**Cyp4g1, Cytochrome P450 4g1 in Drosophila melanogaster [Q9V3S0]**

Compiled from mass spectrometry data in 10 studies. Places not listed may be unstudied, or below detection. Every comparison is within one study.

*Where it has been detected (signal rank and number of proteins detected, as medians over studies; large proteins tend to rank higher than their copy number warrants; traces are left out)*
whole body [rank 83 of 3100 (3 studies, 64 to 87)]
female reproductive tract [rank 150 of 1700 (1 study)]
male accessory gland [rank 410 of 1500 (1 study)]
prepupa [rank 940 of 6900 (1 study)]
larva [rank 1100 of 5100 (2 studies, 730 to 1600)]
head [rank 1400 of 5800 (2 studies, 780 to 2100)]
flight muscle [rank 1100 of 2200 (1 study)]
testis [rank 3500 of 5700 (1 study)]

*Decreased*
whole third instar Drosophila melanogaster larvae | POLγ exonuclease-deficient mtDNA mutator vs tamas wild-type control | 1.7x (n=4)

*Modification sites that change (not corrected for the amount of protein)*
K302 SUMOylation (diGly remnant on lysine) (Q9V3S0): ovaries of adult Drosophila melanogaster, Ni-affinity purified and K-GG enriched | 6xHis-SUMO-TR pull-down vs wild-type control pull-down | quantified only in His-SUMO (n=3)